MAP kinase-activating death domain protein (MADD) in Homo sapiens [Q8WXG6] (entries 1 to 198 of 397)

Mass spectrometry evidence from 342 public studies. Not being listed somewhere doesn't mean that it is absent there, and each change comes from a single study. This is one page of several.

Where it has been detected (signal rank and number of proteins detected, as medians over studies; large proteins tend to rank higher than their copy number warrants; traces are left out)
* prefrontal cortex [#510 of 8500 (1 study)]
* iPSC-derived cortical neurons [#390 of 4600 (1 study)]
* OCI-AML2 cells [#850 of 6100 (1 study)]
* MM6 cells [#840 of 5900 (1 study)]
* blood platelets [#720 of 3700 (2 studies, 380 to 1100)]
* PL-21 cells [#930 of 5700 (1 study)]
* OCI-AML3 cells [#980 of 6000 (1 study)]
* ME-1 cells [#980 of 5800 (1 study)]
* ML-2 cells [#1000 of 5800 (1 study)]
* SKM-1 cells [#1000 of 6000 (1 study)]
* Mono-Mac-6 cells [#1100 of 6000 (1 study)]
* KG-1 cells [#1100 of 6000 (1 study)]
* temporal cortex [#960 of 4800 (2 studies, 720 to 1200)]
* COR-L24 cells [#1300 of 8500 (1 study)]
* RS4;11 cells [#1100 of 5800 (1 study)]
* EOL-1 cells [#1100 of 5900 (1 study)]
* UT-7 cells [#1100 of 5900 (1 study)]
* SIG-M5 cells [#1200 of 5800 (1 study)]
* cerebral cortex [#1200 of 5500 (5 studies, 740 to 1400)]
* HEL92.1.7 cells [#1300 of 5800 (1 study)]
* SET-2 cells [#1300 of 5900 (1 study)]
* KG-1a cells [#1400 of 6000 (1 study)]
* NB4 cells [#1400 of 6000 (1 study)]
* OCI-AML5 cells [#1500 of 5900 (1 study)]
* substantia nigra [#1400 of 5200 (1 study)]
* testis [#1500 of 5700 (1 study)]
* cerebellum [#1200 of 3500 (4 studies, 710 to 1600)]
* PLB-985 cells [#1600 of 5900 (1 study)]
* D283 Med cells [#2100 of 9600 (1 study)]
* K029A cells [#1700 of 6300 (1 study)]
* TT cells [#1900 of 8100 (1 study)]
* motor cortex [#1200 of 3000 (1 study)]
* Kasumi-1 cells [#1700 of 5900 (1 study)]
* Ewing sarcoma cells [#1900 of 7300 (1 study)]
* KBM-7 cells [#2000 of 7500 (1 study)]
* temporal lobe [#1500 of 3800 (1 study)]
* frontal cortex [#1500 of 3700 (5 studies, 470 to 2000)]
* hippocampus [#1600 of 4200 (3 studies, 1300 to 3400)]
* iPSC-derived neuronal cells [#2200 of 7600 (1 study)]
* SD-1 cells [#1900 of 5700 (1 study)]
* dentate gyrus [#1800 of 4900 (1 study)]
* middle temporal gyrus [#1400 of 3200 (1 study)]
* sensorimotor cortex [#1500 of 3200 (1 study)]
* HFFF-TERT fibroblasts (Homo sapiens with human cytomegalovirus) [#2000 of 5800 (1 study)]
* EGI-1 cells [#2000 of 5800 (1 study)]
* NB1 cells [#2500 of 8300 (2 studies, 1100 to 3800)]
* soleus muscle [#2100 of 5800 (1 study)]
* DAOY cells [#2300 of 7000 (1 study)]
* iPSC-derived neural cells [#2600 of 8300 (1 study)]
* A549 cells (Homo sapiens with Simian adenovirus Y25 with Severe acute respiratory syndrome coronavirus 2) [#2300 of 6400 (1 study)]
* induced neurons [#2400 of 7000 (4 studies, 1700 to 3500)]
* NALM-6 cells [#2600 of 8100 (1 study)]
* HL-60 cells [#2200 of 5500 (2 studies, 1500 to 2900)]
* NCI-H929 cells [#2700 of 8500 (1 study)]
* JJN-3 cells [#2700 of 8400 (1 study)]
* platelets [#1800 of 3500 (4 studies, 430 to 2100)]
* cortical organoids [#2200 of 5500 (2 studies, 1400 to 3000)]
* MM.1S cells [#2600 of 7100 (2 studies, 840 to 4300)]
* cultured breast cell line [#2600 of 6900 (1 study)]
* MCF7-TR cells [#1700 of 3100 (1 study)]
* A673 cells [#2400 of 5900 (2 studies, 1300 to 3600)]
* entorhinal cortex [#2200 of 4800 (1 study)]
* U937 cells [#2400 of 5800 (5 studies, 1600 to 4100)]
* Purkinje cells [#1900 of 3400 (1 study)]
* olfactory bulb [#1900 of 3300 (1 study)]
* Merkel cell carcinoma xenograft tumor (Homo sapiens with Mus musculus) [#3300 of 11000 (1 study)]
* SCC13 cells [#2200 of 4400 (1 study)]
* brain [#2400 of 5100 (3 studies, 1600 to 2600)]
* HEL cells [#2500 of 5500 (1 study)]
* LM2 cells [#2900 of 7400 (1 study)]
* iPSC-derived neurons [#2900 of 7500 (4 studies, 2100 to 4000)]
* fibroblasts [#2900 of 7300 (1 study)]
* fibroblasts (Homo sapiens with Murine respirovirus) [#2900 of 7300 (1 study)]
* parietal cortex [#2100 of 3700 (1 study)]
* MDA-MB-468 cells [#3200 of 8800 (2 studies, 3000 to 3400)]
* TEX cells [#2800 of 6800 (1 study)]
* LS1034 cells [#3100 of 7900 (1 study)]
* dorsolateral prefrontal cortex [#1900 of 2800 (1 study)]
* MOLM-13 cells [#3100 of 7600 (2 studies, 970 to 5200)]
* midbrain organoids [#2800 of 6300 (1 study)]
* MD55A3 cells [#3100 of 7700 (1 study)]
* A549-ACE2 cells (Homo sapiens with Severe acute respiratory syndrome-related coronavirus) [#2700 of 5700 (1 study)]
* PeTa cells [#2200 of 3700 (1 study)]
* MDA-MB-231 cells [#3000 of 6400 (15 studies, middle half 1900 to 3900)]
* hippocampal graft (Homo sapiens with Mus musculus) [#3200 of 7600 (1 study)]
* MCF7 and T47D cells [#3200 of 7400 (1 study)]
* T2 cells [#2600 of 4700 (1 study)]
* Hs 578T cells [#2800 of 5500 (1 study)]
* pheochromocytoma cells [#2300 of 3600 (1 study)]
* lung microvascular endothelial cells [#2600 of 4600 (1 study)]
* NCI-H1568 cells [#3200 of 7200 (1 study)]
* monocytes [#2400 of 3900 (1 study)]
* peripheral blood mononuclear cells [#3100 of 6300 (3 studies, 1800 to 4000)]
* fibroblasts (Homo sapiens with human cytomegalovirus) [#3200 of 6600 (1 study)]
* PSN1 cells [#3700 of 8900 (1 study)]
* PANC-1 cells [#3600 of 8200 (2 studies, 3300 to 3900)]
* mature monocyte-derived dendritic cells (Homo sapiens with human herpesvirus 1) [#2400 of 3800 (1 study)]
* LS180 cells [#4100 of 11000 (1 study)]
* medulloblastoma tumor [#3600 of 8300 (1 study)]
* mature monocyte-derived dendritic cells [#2500 of 3800 (1 study)]
* skeletal muscle [#2900 of 5100 (1 study)]
* HCCLM3 cells [#3100 of 5800 (1 study)]
* HaCaT cells [#3700 of 8400 (3 studies, 3400 to 4700)]
* T47D cells [#3100 of 5800 (2 studies, 2900 to 3300)]
* QBI-293 cells [#3400 of 7000 (1 study)]
* OVCAR-8 cells [#3300 of 6600 (1 study)]
* SK-MEL-28 cells [#4300 of 11000 (1 study)]
* SEM cells [#3700 of 8100 (1 study)]
* HT-1080 cells [#3700 of 8200 (1 study)]
* mesenchymal stem cells [#3400 of 6900 (2 studies, 3000 to 3800)]
* T cells [#3000 of 5300 (2 studies, 2800 to 3200)]
* AsPC-1 cells [#3000 of 5300 (2 studies, 2600 to 3500)]
* WaGa cells (Homo sapiens with Merkel cell polyomavirus) [#2600 of 4000 (1 study)]
* adrenal gland [#3500 of 6900 (2 studies, 3100 to 3800)]
* A549-hACE2 cells [#3400 of 6700 (1 study)]
* A549-hACE2 cells (Homo sapiens with Severe acute respiratory syndrome coronavirus 2) [#3400 of 6700 (1 study)]
* urothelial cells [#3600 of 7500 (1 study)]
* iPSC-derived dopaminergic neurons [#3900 of 8800 (1 study)]
* CHME3 cells [#2600 of 3800 (1 study)]
* HMC3 cells [#3800 of 8200 (1 study)]
* urothelial cells (Homo sapiens with BK polyomavirus) [#3700 of 7500 (1 study)]
* MRC-5 cells [#3300 of 5900 (1 study)]
* monocyte-derived mature dendritic cells (Homo sapiens with Human alphaherpesvirus 1) [#2700 of 3900 (1 study)]
* monocyte-derived mature dendritic cells [#2700 of 3900 (1 study)]
* A549-ACE2 cells (Homo sapiens with Severe acute respiratory syndrome coronavirus 2) [#3300 of 6000 (2 studies, 2800 to 3800)]
* MRC-5 cells (Homo sapiens with Simian adenovirus Y25 with Severe acute respiratory syndrome coronavirus 2) [#3300 of 5900 (1 study)]
* LM3 cells [#3100 of 5300 (1 study)]
* CD34+ hematopoietic stem/progenitor cells [#3700 of 7000 (1 study)]
* MNT-1 cells [#3300 of 5800 (2 studies, 2400 to 4300)]
* germinal vesicle oocytes [#3400 of 6000 (1 study)]
* A375 cells [#3500 of 6200 (7 studies, 2600 to 5400)]
* K562 cells [#3800 of 7300 (13 studies, middle half 3200 to 3800)]
* HT-29 cells [#4200 of 9100 (3 studies, 3600 to 4800)]
* GSC456 glioblastoma stem cells [#3700 of 7000 (1 study)]
* pancreas [#3500 of 6200 (1 study)]
* mesangial cells [#3700 of 6800 (1 study)]
* iPSC-derived microglia [#3600 of 6500 (1 study)]
* MIA PaCa-2 cells [#3700 of 7000 (3 studies, 2700 to 5500)]
* T-ALL cells [#3900 of 7500 (1 study)]
* A549-ACE2 cells [#3500 of 6000 (2 studies, 3100 to 3900)]
* KM12L4a cells [#3400 of 5600 (1 study)]
* CA1 region of hippocampus [#3300 of 5300 (1 study)]
* Panc 10.05 cells [#3300 of 5500 (1 study)]
* MCF-7 cells [#3800 of 7200 (15 studies, middle half 2100 to 4100)]
* HCT116 cells [#4100 of 8000 (6 studies, 3200 to 4900)]
* lymphoma cell lines [#4300 of 9100 (1 study)]
* SH-SY5Y cells [#4200 of 8400 (9 studies, middle half 2400 to 5100)]
* SK-N-BE(2) cells [#4000 of 7600 (1 study)]
* GAMG cells [#3800 of 7000 (2 studies, 3400 to 4300)]
* perirhinal cortex [#3200 of 4900 (1 study)]
* 1321N1 cells [#4800 of 11000 (1 study)]
* bronchoalveolar lavage fluid [#3200 of 4600 (1 study)]
* pancreatic neuroendocrine neoplasm [#3900 of 7000 (1 study)]
* SW480 cells [#4200 of 7900 (5 studies, 3700 to 5400)]
* embryoid bodies [#4600 of 9500 (1 study)]
* 1BR3-hTERT cells [#4000 of 7400 (1 study)]
* Ewing sarcoma xenograft tumors (Homo sapiens with Mus musculus) [#3500 of 5600 (1 study)]
* MV4-11 cells [#4000 of 7000 (4 studies, 1300 to 4500)]
* medulloblastoma [#4100 of 7700 (2 studies, 3600 to 4700)]
* VCaP cells [#4000 of 7100 (1 study)]
* pancreatic islets [#3900 of 6900 (1 study)]
* cervical squamous cell carcinoma cells [#3800 of 6300 (1 study)]
* A549 cells (Homo sapiens with Influenza A virus) [#4400 of 8600 (1 study)]
* SW620 cells [#3900 of 6800 (3 studies, 3300 to 4500)]
* placenta barrier model [#4000 of 7000 (1 study)]
* SKOV3-IP1 cells [#3800 of 6300 (1 study)]
* HaCaT cells (Homo sapiens with Human alphaherpesvirus 1) [#3600 of 5800 (1 study)]
* sperm [#3900 of 6800 (2 studies, 2600 to 5200)]
* RD cells [#4200 of 7700 (2 studies, 3300 to 5100)]
* cancer cell lines [#3900 of 6600 (1 study)]
* Jurkat cells [#4200 of 7500 (8 studies, middle half 3800 to 5200)]
* HFFF-TERT fibroblasts (Homo sapiens with Human betaherpesvirus 5) [#4300 of 7800 (1 study)]
* KM12SM cells [#4000 of 6700 (1 study)]
* iPSC-derived midbrain dopaminergic neurons [#4000 of 6800 (2 studies, 3900 to 4100)]
* dermal microvascular endothelial cells [#3900 of 6500 (1 study)]
* AML cells [#3900 of 6200 (2 studies, 3500 to 4200)]
* Huh7 cells [#4900 of 9800 (3 studies, 3800 to 6500)]
* giant cell tumor of bone cells [#4200 of 7000 (1 study)]
* KM12 cells [#4100 of 6700 (1 study)]
* KM12C cells [#4100 of 6800 (1 study)]
* SCaBER cells [#3700 of 5400 (1 study)]
* Caco-2 cells [#4200 of 7100 (2 studies, 4000 to 4400)]
* RC-K8 cells [#4400 of 7800 (1 study)]
* liver sinusoidal endothelial cells [#4100 of 6800 (1 study)]
* SNU-C5 cells (Homo sapiens with Escherichia coli) [#4800 of 9100 (1 study)]
* SK-BR-3 cells [#3800 of 5700 (2 studies, 3700 to 3800)]
* U2OS cells [#4100 of 6700 (3 studies, 4000 to 5800)]
* ovarian tumor [#4300 of 7300 (1 study)]
* renal proximal tubular epithelial cells [#4400 of 7500 (1 study)]
* RKO cells [#4300 of 7100 (4 studies, 2700 to 4700)]
* MFM223 and MDA-MB-231 cells [#4200 of 6900 (1 study)]
* cancer-associated fibroblasts [#4100 of 6400 (1 study)]
* A549 cells [#4600 of 7900 (11 studies, middle half 4200 to 5100)]
* HepG2 cells [#4500 of 7800 (8 studies, middle half 3300 to 5300)]
* U1 cells (Homo sapiens with Human immunodeficiency virus 1) [#4200 of 6400 (1 study)]
* SNU-C5 cells [#4600 of 8000 (1 study)]
* Caco-2 cells (Homo sapiens with Severe acute respiratory syndrome coronavirus 2) [#4500 of 7400 (1 study)]
* intestinal organoid monolayers (Homo sapiens with microbial community) [#4100 of 6300 (1 study)]